**Protein content of human MCF7 breast cancer cells measured by TMT labelling with a boosting channel (rows 1–239 of 1197)**

MCF7 is a human breast adenocarcinoma cell line with luminal epithelial features. Tryptic peptides from a bulk MCF7 digest were labelled with tandem mass tags, diluted to a small input per channel, and mixed with a larger 'boosting' channel of the same peptides. The boosting channel makes peptides easier to detect and sequence, while the reporter ions from the small-input channels provide the quantification. The sample was analysed with a raised automatic gain control target and long ion injection times, settings meant to capture more reporter ions from low-input channels.

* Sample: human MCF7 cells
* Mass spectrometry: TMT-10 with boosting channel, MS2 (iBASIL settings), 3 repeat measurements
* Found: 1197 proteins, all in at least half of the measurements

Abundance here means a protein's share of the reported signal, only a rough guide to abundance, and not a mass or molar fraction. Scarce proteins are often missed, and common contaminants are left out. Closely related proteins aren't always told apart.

gene	protein id	protein	amount (%)
KRT8	P05787	Keratin, type II cytoskeletal 8	2.2
FLNA	P21333	Filamin-A	1.3
KRT18	P05783	Keratin, type I cytoskeletal 18	1.2
HSP90AB1	P08238	Heat shock protein HSP 90-beta	1
FASN	P49327	Fatty acid synthase	0.87
KRT19	P08727	Keratin, type I cytoskeletal 19	0.85
ACTG1	P63261	Actin, cytoplasmic 2	0.8
HSPA8	P11142	Heat shock cognate 71 kDa protein	0.73
TUBA1B/TUBA4A	P68363	Tubulin alpha-1B chain	0.72
ALDOA	P04075	Fructose-bisphosphate aldolase A	0.63
PLEC	Q15149	Plectin	0.62
CLTC	Q00610	Clathrin heavy chain 1	0.59
PKM	P14618	Pyruvate kinase PKM	0.57
HSP90AA1	P07900	Heat shock protein HSP 90-alpha	0.56
HSPA1B/HSPA1A	P0DMV9	Heat shock 70 kDa protein 1B	0.55
TUBB4B/TUBB4A	P68371	Tubulin beta-4B chain	0.54
AHNAK	Q09666	Neuroblast differentiation-associated protein AHNAK	0.54
ENO1	P06733	Alpha-enolase	0.53
GRP78_HUMAN	GRP78_HUMAN	78 kDa glucose-regulated protein	0.53
GAPDH	P04406	Glyceraldehyde-3-phosphate dehydrogenase	0.52
EEF2	P13639	Elongation factor 2	0.52
P4HB	P07237	Protein disulfide-isomerase	0.5
NCL	P19338	Nucleolin	0.49
LMNA	P02545	Prelamin-A/C	0.47
EEF1A1P5/EEF1A1	Q5VTE0	Putative elongation factor 1-alpha-like 3	0.47
ACTN4	O43707	Alpha-actinin-4	0.46
PABPC1/PABPC3	P11940	Polyadenylate-binding protein 1	0.42
PRKDC	P78527	DNA-dependent protein kinase catalytic subunit	0.41
G6PD	P11413	Glucose-6-phosphate 1-dehydrogenase	0.41
YWHAE	P62258	14-3-3 protein epsilon	0.41
LMNB1	P20700	Lamin-B1	0.41
STIP1	P31948	Stress-induced-phosphoprotein 1	0.41
MDH2	P40926	Malate dehydrogenase, mitochondrial	0.4
HNRNPU	Q00839	Heterogeneous nuclear ribonucleoprotein U	0.39
MTHFD1	P11586	C-1-tetrahydrofolate synthase, cytoplasmic	0.39
GRP75_HUMAN	GRP75_HUMAN	Stress-70 protein, mitochondrial	0.38
YWHAZ	P63104	14-3-3 protein zeta/delta	0.38
DHX9	Q08211	ATP-dependent RNA helicase A	0.37
H4C1	P62805	Histone H4	0.36
GPI	P06744	Glucose-6-phosphate isomerase	0.36
H1-3	P16402	Histone H1.3	0.35
TRIM28	Q13263	Transcription intermediary factor 1-beta	0.34
PDIA3	P30101	Protein disulfide-isomerase A3	0.34
HNRNPM	P52272	Heterogeneous nuclear ribonucleoprotein M	0.33
H2BC13/H2BC1	Q99880	Histone H2B type 1-L	0.33
TOP1	P11387	DNA topoisomerase 1	0.33
HNRNPA2B1	P22626	Heterogeneous nuclear ribonucleoproteins A2/B1	0.33
MYH9	P35579	Myosin-9	0.32
RPS3	P23396	Small ribosomal subunit protein uS3	0.32
HSPD1	P10809	60 kDa heat shock protein, mitochondrial	0.32
NPM1	P06748	Nucleophosmin	0.32
IQGAP1	P46940	Ras GTPase-activating-like protein IQGAP1	0.31
PGD	P52209	6-phosphogluconate dehydrogenase, decarboxylating	0.3
TKT	P29401	Transketolase	0.3
EIF4A1	P60842	Eukaryotic initiation factor 4A-I	0.3
ATP5F1A	P25705	ATP synthase F(1) complex subunit alpha, mitochondrial	0.3
HMGB1/HMGB1P1	P09429	High mobility group protein B1	0.3
RPS3A	P61247	Small ribosomal subunit protein eS1	0.29
PGK1	P00558	Phosphoglycerate kinase 1	0.29
SYNCRIP	O60506	Heterogeneous nuclear ribonucleoprotein Q	0.29
UGDH	O60701	UDP-glucose 6-dehydrogenase	0.29
BCAP31	P51572	B-cell receptor-associated protein 31	0.29
CFL1	P23528	Cofilin-1	0.28
DPP3	Q9NY33	Dipeptidyl peptidase 3	0.28
PDIA4	P13667	Protein disulfide-isomerase A4	0.28
HSPB1	P04792	Heat shock protein beta-1	0.28
TALDO1	P37837	Transaldolase	0.28
AARS1	P49588	Alanine--tRNA ligase, cytoplasmic	0.27
XRCC6	P12956	X-ray repair cross-complementing protein 6	0.27
TPI1	P60174	Triosephosphate isomerase	0.27
FLNB	O75369	Filamin-B	0.27
ANXA2/ANXA2P2	P07355	Annexin A2	0.26
HSP90B1	P14625	Endoplasmin	0.26
RPN1	P04843	Dolichyl-diphosphooligosaccharide--protein glycosyltransferase subunit 1	0.25
RPS2	P15880	Small ribosomal subunit protein uS5	0.25
RBMX/RBMXL1	P38159	RNA-binding motif protein, X chromosome	0.25
H1-5	P16401	Histone H1.5	0.25
ILF3	Q12906	Interleukin enhancer-binding factor 3	0.25
RPS4X	P62701	Small ribosomal subunit protein eS4, X isoform	0.25
PPIA	P62937	Peptidyl-prolyl cis-trans isomerase A	0.24
UBA1	P22314	Ubiquitin-like modifier-activating enzyme 1	0.24
VDAC1	P21796	Non-selective voltage-gated ion channel VDAC1	0.24
DDX21	Q9NR30	Nucleolar RNA helicase 2	0.24
PPIB	P23284	Peptidyl-prolyl cis-trans isomerase B	0.24
IDH2	P48735	Isocitrate dehydrogenase [NADP], mitochondrial	0.24
DDX5	P17844	Probable ATP-dependent RNA helicase DDX5	0.24
VCP	P55072	Transitional endoplasmic reticulum ATPase	0.24
ATIC	P31939	Bifunctional purine biosynthesis protein ATIC	0.24
CCT8	P50990	T-complex protein 1 subunit theta	0.24
HK1	P19367	Hexokinase-1	0.23
PRDX1	Q06830	Peroxiredoxin-1	0.23
CTSD	P07339	Cathepsin D	0.23
RAB1A	P62820	Ras-related protein Rab-1A	0.23
RACK1	P63244	Small ribosomal subunit protein RACK1	0.23
EPPK1	P58107	Epiplakin	0.23
HNRNPK	P61978	Heterogeneous nuclear ribonucleoprotein K	0.23
DYNC1H1	Q14204	Cytoplasmic dynein 1 heavy chain 1	0.23
FKBP4	Q02790	Peptidyl-prolyl cis-trans isomerase FKBP4	0.23
TAGLN2	P37802	Transgelin-2	0.22
MACROH2A1	O75367	Core histone macro-H2A.1	0.22
HADHA	P40939	Trifunctional enzyme subunit alpha, mitochondrial	0.22
RPL7	P18124	Large ribosomal subunit protein uL30	0.22
PA2G4	Q9UQ80	Proliferation-associated protein 2G4	0.22
TPM4	P67936	Tropomyosin alpha-4 chain	0.22
LRPPRC	P42704	Leucine-rich PPR motif-containing protein, mitochondrial	0.21
CAND1	Q86VP6	Cullin-associated NEDD8-dissociated protein 1	0.21
TXN	P10599	Thioredoxin	0.21
CS	O75390	Citrate synthase, mitochondrial	0.21
H3-3A	P84243	Histone H3.3	0.21
NME2/NME2P1	P22392	Nucleoside diphosphate kinase B	0.21
EEF1G	P26641	Elongation factor 1-gamma	0.21
CCT2	P78371	T-complex protein 1 subunit beta	0.21
SLC25A6	P12236	ADP/ATP translocase 3	0.21
KPNB1	Q14974	Importin subunit beta-1	0.2
GSN	P06396	Gelsolin	0.2
PCNA	P12004	Proliferating cell nuclear antigen	0.2
GANAB	Q14697	Neutral alpha-glucosidase AB	0.2
ATP5F1B	P06576	ATP synthase F(1) complex subunit beta, mitochondrial	0.19
SMARCA5	O60264	SWI/SNF-related matrix-associated actin-dependent regulator of chromatin subfamily A member 5	0.19
RPL4	P36578	Large ribosomal subunit protein uL4	0.19
RPL10A	P62906	Large ribosomal subunit protein uL1	0.19
RAN	P62826	GTP-binding nuclear protein Ran	0.18
RPL5	P46777	Large ribosomal subunit protein uL18	0.18
RPS19	P39019	Small ribosomal subunit protein eS19	0.18
IMMT	Q16891	MICOS complex subunit MIC60	0.18
RPL3	P39023	Large ribosomal subunit protein uL3	0.18
RPS9	P46781	Small ribosomal subunit protein uS4	0.18
FUBP1	Q96AE4	Far upstream element-binding protein 1	0.18
RPS8	P62241	Small ribosomal subunit protein eS8	0.18
PHB2	Q99623	Prohibitin-2	0.18
SFPQ	P23246	Splicing factor, proline- and glutamine-rich	0.17
ESYT1	Q9BSJ8	Extended synaptotagmin-1	0.17
CSE1L	P55060	Exportin-2	0.17
AHCY	P23526	Adenosylhomocysteinase	0.17
HNRNPA1/HNRNPA1L2	P09651	Heterogeneous nuclear ribonucleoprotein A1	0.17
GDI2	P50395	Rab GDP dissociation inhibitor beta	0.17
RPS16	P62249	Small ribosomal subunit protein uS9	0.17
PTBP1	P26599	Polypyrimidine tract-binding protein 1	0.17
RPL13A	P40429	Large ribosomal subunit protein uL13	0.17
HNRNPA3	P51991	Heterogeneous nuclear ribonucleoprotein A3	0.16
CCT6A	P40227	T-complex protein 1 subunit zeta	0.16
HDGF	P51858	Hepatoma-derived growth factor	0.16
HNRNPD	Q14103	Heterogeneous nuclear ribonucleoprotein D0	0.16
RPL24	P83731	Large ribosomal subunit protein eL24	0.16
RAB7A	P51149	Ras-related protein Rab-7a	0.16
DDX3X/DDX3Y	O00571	ATP-dependent RNA helicase DDX3X	0.16
RPL7A	P62424	Large ribosomal subunit protein eL8	0.16
TUFM	P49411	Elongation factor Tu, mitochondrial	0.16
TRAP1	Q12931	Heat shock protein 75 kDa, mitochondrial	0.16
VAPB	O95292	Vesicle-associated membrane protein-associated protein B/C	0.16
SLC25A24	Q6NUK1	Mitochondrial adenyl nucleotide antiporter SLC25A24	0.15
LRRC59	Q96AG4	Leucine-rich repeat-containing protein 59	0.15
CALR	P27797	Calreticulin	0.15
ERP29	P30040	Endoplasmic reticulum resident protein 29	0.15
CANX	P27824	Calnexin	0.15
RPS11	P62280	Small ribosomal subunit protein uS17	0.15
RPS7	P62081	Small ribosomal subunit protein eS7	0.15
PFKP	Q01813	ATP-dependent 6-phosphofructokinase, platelet type	0.15
SFN	P31947	14-3-3 protein sigma	0.15
RPL23	P62829	Large ribosomal subunit protein uL14	0.15
VDAC2	P45880	Non-selective voltage-gated ion channel VDAC2	0.15
SNRNP200	O75643	U5 small nuclear ribonucleoprotein 200 kDa helicase	0.15
LDHA	P00338	L-lactate dehydrogenase A chain	0.15
HNRNPL	P14866	Heterogeneous nuclear ribonucleoprotein L	0.15
RPL12	P30050	Large ribosomal subunit protein uL11	0.15
ECHS1	P30084	Enoyl-CoA hydratase, mitochondrial	0.15
PGAM1	P18669	Phosphoglycerate mutase 1	0.15
DDB1	Q16531	DNA damage-binding protein 1	0.15
DSP	P15924	Desmoplakin	0.15
NHERF1	O14745	Na(+)/H(+) exchange regulatory cofactor NHE-RF1	0.15
RRBP1	Q9P2E9	Ribosome-binding protein 1	0.14
PFN1	P07737	Profilin-1	0.14
WDR1	O75083	WD repeat-containing protein 1	0.14
CCT4	P50991	T-complex protein 1 subunit delta	0.14
RPS13	P62277	Small ribosomal subunit protein uS15	0.14
HNRNPUL2	Q1KMD3	Heterogeneous nuclear ribonucleoprotein U-like protein 2	0.14
HSPE1	P61604	10 kDa heat shock protein, mitochondrial	0.14
ATP5PO	P48047	ATP synthase peripheral stalk subunit OSCP, mitochondrial	0.14
SND1	Q7KZF4	Staphylococcal nuclease domain-containing protein 1	0.14
EIF3A	Q14152	Eukaryotic translation initiation factor 3 subunit A	0.14
TMSB4X	P62328	Thymosin beta-4	0.14
YWHAQ	P27348	14-3-3 protein theta	0.13
MDH1	P40925	Malate dehydrogenase, cytoplasmic	0.13
PSMA6	P60900	Proteasome subunit alpha type-6	0.13
PRPF8	Q6P2Q9	Pre-mRNA-processing-splicing factor 8	0.13
HNRNPH1	P31943	Heterogeneous nuclear ribonucleoprotein H	0.13
EIF2S1	P05198	Eukaryotic translation initiation factor 2 subunit 1	0.13
ACTA1/ACTC1/ACTG2/…	P68133	Actin, alpha skeletal muscle	0.13
RPS12	P25398	Small ribosomal subunit protein eS12	0.13
RPL6	Q02878	Large ribosomal subunit protein eL6	0.13
PEBP1	P30086	Phosphatidylethanolamine-binding protein 1	0.13
SSB	P05455	Lupus La protein	0.13
TCP1	P17987	T-complex protein 1 subunit alpha	0.13
CCT7	Q99832	T-complex protein 1 subunit eta	0.13
RAD23B	P54727	UV excision repair protein RAD23 homolog B	0.13
SHMT2	P34897	Serine hydroxymethyltransferase, mitochondrial	0.13
EZR	P15311	Ezrin	0.13
MATR3	P43243	Matrin-3	0.13
RPLP0/RPLP0P6	P05388	Large ribosomal subunit protein uL10	0.13
RPL34	P49207	Large ribosomal subunit protein eL34	0.13
RPL27	P61353	Large ribosomal subunit protein eL27	0.12
CRABP2	P29373	Cellular retinoic acid-binding protein 2	0.12
PAICS	P22234	Bifunctional phosphoribosylaminoimidazole carboxylase/phosphoribosylaminoimidazole succinocarboxamide synthetase	0.12
S100A13	Q99584	Protein S100-A13	0.12
NONO	Q15233	Non-POU domain-containing octamer-binding protein	0.12
ARF1/ARF3	P84077	ADP-ribosylation factor 1	0.12
ACTR2	P61160	Actin-related protein 2	0.12
H2AC18/H2AC14/H2AC12/…	Q6FI13	Histone H2A type 2-A	0.12
TMED10	P49755	Transmembrane emp24 domain-containing protein 10	0.12
HYOU1	Q9Y4L1	Hypoxia up-regulated protein 1	0.12
VAPA	Q9P0L0	Vesicle-associated membrane protein-associated protein A	0.12
EIF4G1	Q04637	Eukaryotic translation initiation factor 4 gamma 1	0.12
RARS1	P54136	Arginine--tRNA ligase, cytoplasmic	0.12
PRDX6	P30041	Peroxiredoxin-6	0.12
SLC25A5	P05141	ADP/ATP translocase 2	0.12
TMPO	P42167	Lamina-associated polypeptide 2, isoforms beta/gamma	0.12
RPS5	P46782	Small ribosomal subunit protein uS7	0.12
PSMD2	Q13200	26S proteasome non-ATPase regulatory subunit 2	0.12
RPL18A	Q02543	Large ribosomal subunit protein eL20	0.12
HP1BP3	Q5SSJ5	Heterochromatin protein 1-binding protein 3	0.12
CCT3	P49368	T-complex protein 1 subunit gamma	0.12
RPL26	P61254	Large ribosomal subunit protein uL24	0.12
H1-4	P10412	Histone H1.4	0.12
DDX39B/DDX39A	Q13838	Spliceosome RNA helicase DDX39B	0.12
HNRNPC	P07910	Heterogeneous nuclear ribonucleoproteins C1/C2	0.12
RPL23A	P62750	Large ribosomal subunit protein uL23	0.12
GTF2I	P78347	General transcription factor II-I	0.12
RPS6	P62753	Small ribosomal subunit protein eS6	0.11
ATP2A2	P16615	Sarcoplasmic/endoplasmic reticulum calcium ATPase 2	0.11
CLIC1	O00299	Chloride intracellular channel protein 1	0.11
OLA1	Q9NTK5	Obg-like ATPase 1	0.11
MCM3	P25205	DNA replication licensing factor MCM3	0.11
SRSF3	P84103	Serine/arginine-rich splicing factor 3	0.11
PSMA4	P25789	Proteasome subunit alpha type-4	0.11
GLUD1/GLUD2	P00367	Glutamate dehydrogenase 1, mitochondrial	0.11
ANP32A	P39687	Acidic leucine-rich nuclear phosphoprotein 32 family member A	0.11
PRDX2	P32119	Peroxiredoxin-2	0.11
TOP2B	Q02880	DNA topoisomerase 2-beta	0.11
ATP1A1	P05023	Sodium/potassium-transporting ATPase subunit alpha-1	0.11

Keratins 8, 18 and 19, the intermediate filament set typical of simple and luminal epithelia, rank among the most abundant proteins, alongside filamin-A, chaperones such as HSP90 and HSC70, and glycolytic enzymes. Fatty acid synthase also ranks high, in keeping with the strong lipogenic activity reported for breast cancer cells. Because identification depends on the boosting channel and coverage is limited to about twelve hundred proteins, the list is weighted toward abundant proteins. Values are each protein's share of the total measured intensity, not absolute amounts. The three replicates are technical: channels labelled from one bulk digest, not independent cultures.